## Dynein light chain Tctex-type 3 (Dynlt3) in Mus musculus

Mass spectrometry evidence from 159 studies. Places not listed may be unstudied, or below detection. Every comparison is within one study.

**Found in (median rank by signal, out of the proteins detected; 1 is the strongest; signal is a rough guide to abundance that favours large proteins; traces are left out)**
- thoracic aorta	rank 960 of 7900 (1 study)
- dorsal root ganglion	rank 1500 of 8800 (2 studies, 1400 to 1500)
- peripheral nerve	rank 860 of 2900 (1 study)
- cultured microglia	rank 1400 of 7000 (1 study)
- kidney glomerulus	rank 1900 of 8800 (1 study)
- cancer-associated fibroblasts	rank 1700 of 5500 (1 study)
- cortex	rank 1400 of 3400 (2 studies, 1000 to 1700)
- spinal cord	rank 1800 of 5400 (2 studies, 820 to 2800)
- calvarial osteoblasts	rank 1700 of 4800 (1 study)
- pancreas	rank 2400 of 7900 (1 study)
- small cell lung cancer cells	rank 2000 of 5700 (1 study)
- corpus callosum	rank 2000 of 5100 (2 studies, 1400 to 2500)
- aortic root	rank 1400 of 2400 (1 study)
- cortical thymic epithelial cells	rank 1500 of 2900 (1 study)
- skeletal muscle	rank 2100 of 5600 (4 studies, 1400 to 4100)
- BV-2 cells	rank 2600 of 8100 (1 study)
- nucleus accumbens	rank 2100 of 5400 (1 study)
- sciatic nerve	rank 2400 of 6400 (5 studies, 1100 to 3500)
- pericytes	rank 2100 of 5000 (1 study)
- bone marrow-derived macrophages (Mus musculus with Mycobacterium avium)	rank 1400 of 2100 (1 study)
- hippocampus	rank 2000 of 4300 (20 studies, middle half 1400 to 2600)
- lung	rank 2700 of 7900 (5 studies, 1900 to 2900)
- left ventricle	rank 2100 of 5000 (2 studies, 2000 to 2200)
- peritoneal macrophages	rank 2500 of 6800 (1 study)
- cerebellum	rank 2300 of 5500 (3 studies, 670 to 4200)
- embryonic fibroblasts	rank 2800 of 8500 (4 studies, 1500 to 4800)
- tibialis anterior muscle	rank 1600 of 2800 (1 study)
- brain endothelial cells	rank 2200 of 4900 (2 studies)
- brain	rank 2400 of 5600 (19 studies, middle half 1300 to 3400)
- mammary tumor cells	rank 1600 of 2700 (1 study)
- B cells	rank 2500 of 6000 (1 study)
- stomach	rank 2900 of 8000 (2 studies, 2900 to 3000)
- Hoxb8-derived macrophages	rank 2400 of 5100 (2 studies, 1700 to 3100)
- kidney	rank 2700 of 6300 (6 studies, 1100 to 5100)
- quadriceps muscle	rank 2400 of 4700 (2 studies, 2300 to 2400)
- subcutaneous white adipose tissue	rank 2900 of 6900 (2 studies, 2400 to 3500)
- right atrium	rank 2600 of 5500 (2 studies, 1700 to 3600)
- microglia	rank 2900 of 6500 (4 studies, 2000 to 3700)
- left atrium	rank 2600 of 5300 (2 studies, 1600 to 3600)
- brown adipose tissue	rank 2400 of 4500 (4 studies, 1200 to 3500)
- muscle stem cells	rank 2800 of 5800 (2 studies, 2300 to 3400)
- right ventricle	rank 2700 of 4800 (2 studies, 2200 to 3200)
- soleus muscle	rank 2700 of 4700 (2 studies, 2600 to 2800)
- liver	rank 3100 of 6200 (20 studies, middle half 2500 to 3700)
- retina	rank 3500 of 7300 (3 studies, 2300 to 3700)
- alveolar type 2 cells	rank 2500 of 3700 (1 study)
- cecum	rank 2700 of 4200 (1 study)
- hypothalamus	rank 3300 of 6200 (4 studies, 2400 to 4900)
- cerebral cortex	rank 3000 of 5000 (7 studies, 1000 to 3600)
- subcutaneous adipose tissue	rank 4100 of 8700 (1 study)
- visceral adipose tissue	rank 3500 of 6400 (2 studies, 2600 to 4400)
- colon epithelial cells	rank 3100 of 4700 (1 study)
- CD8+ T cells	rank 4100 of 7700 (1 study)
- tenocytes	rank 3800 of 6200 (1 study)
- cardiac outflow tract	rank 3800 of 6200 (1 study)
- splenic red pulp macrophages	rank 3900 of 6400 (1 study)
- cardiomyocytes	rank 3600 of 5500 (1 study)
- pancreatic islets	rank 3800 of 5900 (1 study)
- colon	rank 4900 of 9400 (2 studies, 3500 to 6400)
- testis	rank 4800 of 8600 (3 studies, 2200 to 5700)
- hippocampal graft (Homo sapiens with Mus musculus)	rank 4600 of 7600 (1 study)
- lung fibroblasts	rank 4400 of 7100 (1 study)
- thymus	rank 4800 of 8000 (1 study)
- intestine	rank 4900 of 8000 (1 study)
- spleen	rank 5100 of 8700 (2 studies, 4500 to 5800)
- gonadal white adipocytes	rank 4900 of 7600 (1 study)
- spinal cord macrophages	rank 5400 of 8400 (1 study)
- IMG microglial cells	rank 5400 of 8100 (1 study)
- hepatoma cells	rank 5600 of 8600 (1 study)
- thalamus	rank 5600 of 8800 (1 study)
- primary neurons	rank 6400 of 9200 (1 study)

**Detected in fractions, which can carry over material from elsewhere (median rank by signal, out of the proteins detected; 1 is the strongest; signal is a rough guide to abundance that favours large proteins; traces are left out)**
- cortical neuron neurites, neurites	rank 580 of 4500 (1 study)
- inferior colliculus, synaptosome-enriched P2 fraction	rank 970 of 4700 (1 study)
- cortical neuron soma, soma	rank 1200 of 5800 (1 study)

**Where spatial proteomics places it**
- cytoplasm	liver

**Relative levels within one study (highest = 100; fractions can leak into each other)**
- cerebral cortex 100, hippocampus 82, cerebellum 50
- dorsal root ganglion 100, sciatic nerve 57, dorsal spinal cord 54

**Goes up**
- trametinib plus nintedanib (3 days) vs untreated, in secreted proteins in concentrated culture supernatant of mouse 9091 pancreatic cancer cells: 1.6× (n=3)
- trametinib plus nintedanib (7 days) vs untreated, in secreted proteins in concentrated culture supernatant of mouse 9091 pancreatic cancer cells: 1.8× (n=3)
- Myc knockout vs control, in splenic follicular B cells from mice, sorted and activated in culture with anti-IgM and IL-4 for 24 h: 2.2× (n=3)
- 4 weeks vs 1 week of age, in brain of C57BL/6J mice: 3× (n=9)
- Acly shRNA knockdown vs control, in mouse C3H10T1/2 cells: 4× (n=3)
- Elp3 knockout vs control, both DMSO, in mouse EPP2 pancreatic cancer cells with doxycycline-induced Cas9: 1.8× (n=5)
- 50 nM rapamycin (40 h) vs DMSO in control cells, in mouse EPP2 pancreatic cancer cells with doxycycline-induced Cas9: 2× (n=5)
- Ctu1 knockout vs control, both with 50 nM rapamycin, in mouse EPP2 pancreatic cancer cells with doxycycline-induced Cas9: 2.2× (n=5)
- 50 nM rapamycin (40 h) vs DMSO in Ctu1 knockout cells, in mouse EPP2 pancreatic cancer cells with doxycycline-induced Cas9: 3.2× (n=5)
- high-fat diet-induced obesity vs chow-fed control, in inguinal white adipose tissue of adult male C57BL/6J mice: 2.8× (n=5)
- 4 weeks vs 1 week of age, in kidney of C57BL/6J mice: 2.7× (n=10)
- Neisseria OMVs (50 µg/mL, 24 h) vs PBS, in mouse macrophages in culture: 1.5× (n=3)
- low arginine vs normal arginine medium, both with DMSO, in mouse MBEC4 brain microvascular endothelial cells: 1.8× (n=3)
- APP NL-G-F knock-in vs wild type, 12 months old, in CD11b-positive microglia isolated from cerebrum of mice: 1.6× (n=3)
- postnatal day 5 vs day 2, in oocytes isolated from mouse ovaries: 4.7× (n=6)

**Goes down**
- LPS + IL-4 stimulation vs naive, in primary B cells from mouse lymph nodes, activated in culture: 4.5× (n=3)
- activated vs naive, in primary B cells from mouse lymph nodes: quantified only in Naive (n=3)
- LPS and IL-4 (24 h) vs naive, in CD19+ B cells sorted from lymph nodes of adult C57BL/6 mice: 2.5× (n=3)
- anti-CD40 + IL-4 (40 h) vs naive, in B cells purified from lymph nodes of adult C57BL/6 mice: 3.7× (n=3)
- anti-IgM + anti-CD40 (40 h) vs naive, in B cells purified from lymph nodes of adult C57BL/6 mice: 2× (n=3)
- anti-IgM + anti-CD40 + IL-4 (40 h) vs naive, in B cells purified from lymph nodes of adult C57BL/6 mice: 1.9× (n=3)
- anti-IgM + IL-4 (40 h) vs naive, in B cells purified from lymph nodes of adult C57BL/6 mice: 2.1× (n=3)
- Zbed6 knockout vs wild type, in C2C12 mouse myoblast cells: 1.5×
- CDAHFD vs regular chow, in liver of mice: 1.5× (n=6)
- GCN2iB vs DMSO, in low arginine medium, in mouse MBEC4 brain microvascular endothelial cells: 2.1× (n=3)
- postnatal day 10 vs day 5, in oocytes isolated from mouse ovaries: 1.9× (n=6)
- cerulein-induced acute pancreatitis vs sham, in pancreas of mice: 1.6× (n=6)
- spared nerve injury vs sham surgery, 14 days after, in sciatic nerve of 4-week-old male mice: 1.7× (n=6)

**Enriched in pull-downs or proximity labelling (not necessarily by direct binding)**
- APEX2 labeling vs APEX2-negative control, in streptavidin pull-downs from medial forebrain bundle of adult mice with APEX2 expressed in dopaminergic neurons: quantified only in MFB APEX2 (n=4)
- APEX2 labeling vs APEX2-negative control, in streptavidin pull-downs from ventral midbrain of adult mice with APEX2 expressed in dopaminergic neurons: quantified only in VM APEX2 (n=4)

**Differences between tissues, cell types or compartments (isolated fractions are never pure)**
- brain capillary fraction vs whole brain lysate, in Mus musculus: 1.6× lower (n=4)
- isolated brain endothelial cells vs full brain tissue, in Mus musculus: 2.4× lower (n=4)
- dorsal spinal cord vs dorsal root ganglia, in Mus musculus: 1.8× lower (n=6)
- hippocampus vs cerebral cortex, in Mus musculus: 1.7× lower (n=16)